Ilvbl – 2-hydroxyacyl-CoA lyase 2 in Rattus norvegicus [D4ACG2]

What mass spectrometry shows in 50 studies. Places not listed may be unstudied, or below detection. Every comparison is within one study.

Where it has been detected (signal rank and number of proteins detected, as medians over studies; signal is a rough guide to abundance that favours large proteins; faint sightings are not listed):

  bone marrow mesenchymal stromal cells — no. 840 of 7300 (1 study)
  biotube graft — no. 500 of 1600 (1 study)
  prostate — no. 880 of 3900 (1 study)
  liver — no. 1200 of 3600 (8 studies, middle half 1100 to 1200)
  INS-1E cells — no. 2000 of 10000 (1 study)
  Sertoli cells — no. 1300 of 4400 (1 study)
  spinal cord — no. 1900 of 6700 (2 studies, 740 to 3100)
  blood — no. 950 of 1400 (1 study)
  hippocampus — no. 2400 of 8500 (2 studies, 1400 to 3400)
  primary hepatocytes — no. 1300 of 2200 (1 study)
  NR8383 cells — no. 2200 of 6000 (1 study)
  INS-1 cells — no. 2100 of 5000 (1 study)
  left ventricle — no. 2200 of 5400 (1 study)
  neurointermediate lobe of pituitary — no. 2600 of 7400 (2 studies, 2000 to 3100)
  cardiomyocyte-neuron co-culture — no. 1500 of 2500 (1 study)
  heart — no. 2300 of 5500 (4 studies, 1900 to 3500)
  lung — no. 2700 of 7600 (2 studies, 2000 to 3500)
  kidney — no. 2800 of 7300 (3 studies, 2500 to 2900)
  cerebellum molecular layer — no. 2400 of 5100 (1 study)
  spermatocytes — no. 2300 of 4300 (1 study)
  RCS cells — no. 2000 of 3400 (1 study)
  glomerulus — no. 2700 of 6200 (1 study)
  cerebellar white matter — no. 2500 of 4900 (1 study)
  right ventricle — no. 2600 of 5300 (1 study)
  frontal cortex — no. 3000 of 6700 (1 study)
  left atrium — no. 2700 of 5600 (1 study)
  atrial cardiomyocytes — no. 2400 of 4400 (1 study)
  right atrium — no. 2800 of 5700 (1 study)
  PC12 cells — no. 2200 of 3600 (1 study)
  kidney tubules — no. 2900 of 5900 (1 study)
  submandibular gland — no. 2600 of 4700 (1 study)
  heart left ventricle — no. 2200 of 3400 (3 studies, 640 to 2600)
  testis — no. 2500 of 4400 (2 studies, 2000 to 3100)
  brain — no. 3100 of 6100 (2 studies, 2500 to 3800)
  trigeminal ganglion — no. 2800 of 4800 (1 study)
  medial amygdala — no. 2900 of 4500 (1 study)
  cardiomyocytes — no. 3200 of 5500 (1 study)
  spermatids — no. 2900 of 4200 (1 study)
  cultured neuronal cells — no. 3500 of 6300 (1 study)
  primitive heart tube — no. 4500 of 7100 (1 study)
  heart primordium — no. 4600 of 7200 (1 study)

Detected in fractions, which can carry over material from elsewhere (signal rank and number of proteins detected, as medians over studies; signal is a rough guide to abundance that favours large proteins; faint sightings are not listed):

  INS-1E cells, membranes — no. 780 of 9300 (1 study)
  liver, microsomes — no. 630 of 5400 (1 study)
  L6 myoblasts, membranes — no. 890 of 6200 (1 study)

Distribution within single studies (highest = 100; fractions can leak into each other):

  fractions of INS-1E cells: membranes 100, whole 33, nucleus 16

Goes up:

  primary cells from DMBA-induced mammary tumours of female Wistar rats, expanded in culture | 3D spheroid culture vs 2D monolayer culture | 1.8× (n=5)

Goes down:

  rat RCS chondrosarcoma cells | Torin1 vs untreated, wild type | 1.6× (n=4)

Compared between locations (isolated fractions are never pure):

  Rattus norvegicus | brain vs liver | quantified only in liver (n=3)
  Rattus norvegicus INS-1E cells | membrane fraction vs total lysate | 2.5× higher (n=3)
  Rattus norvegicus INS-1E cells | nucleus vs total lysate | 2.2× lower (n=3)
  Rattus norvegicus | kidney vs liver | 2× lower (n=3)
  heart tissue of rats | left atrium vs left ventricle | 1.7× lower (n=3)
  Rattus norvegicus | lung vs kidney | 1.7× lower (n=4)
  Rattus norvegicus | testis vs liver | 2.2× lower (n=3)